comtd1, Catechol O-methyltransferase domain-containing protein 1 precursor in Danio rerio

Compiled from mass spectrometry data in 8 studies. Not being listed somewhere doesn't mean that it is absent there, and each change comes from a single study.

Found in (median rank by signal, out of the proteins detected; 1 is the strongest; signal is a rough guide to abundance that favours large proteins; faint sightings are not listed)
atrium  no. 1200 of 5300 (1 study)
heart  no. 570 of 1200 (1 study)
sperm  no. 1400 of 4700 (1 study)
ventricle  no. 1600 of 5000 (1 study)
eye  no. 1400 of 2700 (1 study)
embryo  no. 3200 of 7700 (1 study)
larva  no. 2800 of 6000 (1 study)
larval trunk  no. 3500 of 6800 (1 study)
liver  no. 3100 of 5200 (1 study)